**Small molecules in mouse hypothalamic primary neuronal cultures from control-genotype pups**

Hypothalamic cells from newborn mice were dissociated and grown for about ten days in Neurobasal-A medium with B-27 supplement, then exposed to 4-hydroxytamoxifen. These are control cultures for a model in which tamoxifen-activated Cre deletes the uncoupling protein UCP2 only in POMC neurons, the appetite-suppressing cells of the arcuate nucleus. The cultures are a mixed hypothalamic population, and POMC neurons make up only a small part of it. Cells were quenched in acidified cold methanol and analysed by reversed-phase LC-MS in positive ion mode.

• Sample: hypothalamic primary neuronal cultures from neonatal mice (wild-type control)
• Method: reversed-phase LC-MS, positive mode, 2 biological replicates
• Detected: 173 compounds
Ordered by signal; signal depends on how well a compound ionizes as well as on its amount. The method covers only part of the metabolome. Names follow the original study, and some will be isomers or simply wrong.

• Glutathione
• Leucine
• Isoleucine
• 4-Guanidinobutanoic acid
• AMP
• Tyrosine
• Spermine
• Spermidine
• Nicotinamide
• Tryptophan
• Adenosine
• Glutamine
• N-Acetylalanine
• Pantothenic acid
• Creatine
• Pyridoxine
• ADP-ribose
• Arginine
• Phosphocholine
• Methionine
• 5-Aminopentanoic acid or Norvaline or Betaine
• 3-Methoxytyramine
• Adenosine 2',3'-cyclic phosphate
• Guanine
• Pyroglutamic acid
• 4-Acetamidobutanoic acid
• Benzoic acid
• Hypoxanthine
• Glutamic acid
• IMP
• N-Acetylputrescine
• Methylthioadenosine
• UMP
• Docosahexaenoic acid
• Palmitic acid
• Adenine
• Lysine
• Pipecolic acid
• N-Acetylaspartic acid
• Threonine or Homoserine
• Histidine
• Stearic acid
• S-Adenosylmethionine
• Proline
• CDP
• Folic acid
• Indole-3-ethanol
• CAR 2:0
• 3-Hydroxyphenylacetic acid
• 4-Quinolinecarboxylic acid
• Mevalonolactone
• Anserine
• CMP
• Lumichrome
• 5-Methylcytosine
• 5-Valerolactone
• Riboflavin
• Aspartic acid
• Salsolinol
• Agmatine sulfate
• 3-(2-Hydroxyphenyl)propanoic acid
• 3-Hydroxybenzyl alcohol
• Inosine
• Kynurenine
• dAMP
• Pyridoxamine
• Ureidopropionic acid
• NAD+
• Cytidine
• Carnitine
• Deoxycholic acid
• PE 16:0_16:0
• Aminoisobutyric acid or GABA or N-Methylalanine
• Valeric acid
• Guanidinoacetic acid
• Deoxycarnitine
• 2,4-Dihydroxypteridine
• Cysteic acid
• Myristic acid
• 1,3-Diaminopropane
• Dopamine
• Monomethyl glutaric acid
• dUMP
• Malic acid
• Taurine
• 4-Methylcatechol
• Trimethylamine
• Dehydroepiandrosterone sulfate
• Retinoic acid
• 4-Hydroxybenzaldehyde
• N-Acetylglutamic acid
• Epinephrine
• Asparagine
• Pyridoxal phosphate
• 2-Phosphoglyceric acid
• Hexosamine N-acetyl
• Guanosine
• 3-Phosphoglyceric acid
• Citric acid
• Hypotaurine
• Acetoacetic acid
• Phosphocreatine
• Oleic acid
• Thyroxine
• Phosphoethanolamine
• S-Adenosylhomocysteine
• 6-Carboxyhexanoic acid
• CDP-Choline
• 4-Hydroxyphenylpyruvic acid
• Ophthalmic acid
• Alanine
• L-DOPA
• N-Acetylphenylalanine
• 3-Methoxytyrosine
• cis-4-Hydroxyproline or 5-Aminolevulinic acid or Hydroxyproline
• 2-Oxoglutaric acid
• Xanthosine
• Dethiobiotin
• Eicosapentaenoic acid
• Cysteine
• Glycine
• Xanthine
• Pentose
• N-Acetyl-beta-D-glucosaminylamine
• Thyrotropin releasing hormone
• N6,N6,N6-Trimethyllysine
• 3-Methoxy-4-hydroxyphenylglycol
• Lauric acid
• 7-Dehydrocholesterol
• MG 14:0
• 1-Methylhistidine
• Thiourea
• N-Acetylmethionine
• Mevalonic acid
• Deoxyadenosine
• Methylguanidine
• Imidazoleacetic acid
• Homocysteine
• Glucosamine 6-phosphate
• Cytosine
• Sphinganine
• Creatinine
• Glucosamine 6-sulfate
• Cytidine 2',3'-cyclic phosphate
• Thiamine pyrophosphate
• Uracil
• Glyceraldehyde
• Indole-3-acetic acid
• Dihydrofolic acid
• Deoxycytidine
• 3-Sulfinoalanine
• Sedoheptulose
• 2-Aminoethylphosphonic acid
• 25-Hydroxycholesterol
• Glucosamine
• N-Acetylleucine
• Putrescine
• N,N-Dimethylarginine
• Cystine
• CDP-Ethanolamine
• Cysteamine
• Homocysteine thiolactone
• Thiamine monophosphate
• Norspermidine
• Citrulline
• 2-Aminophenol
• 2-Hydroxyisobutyric acid
• O-Succinylhomoserine
• 3-Methyladenine
• Quinic acid
• Ribitol or Xylitol or Arabitol
• Glucuronic acid
• 2-Oxobutyric acid

Glutathione ranks highest, followed by the branched-chain amino acids leucine and isoleucine, with the polyamines spermine and spermidine also prominent. Several vitamins near the top, including nicotinamide, pantothenic acid and pyridoxine, are components of the culture medium, so their levels may partly reflect medium carried over with the cells.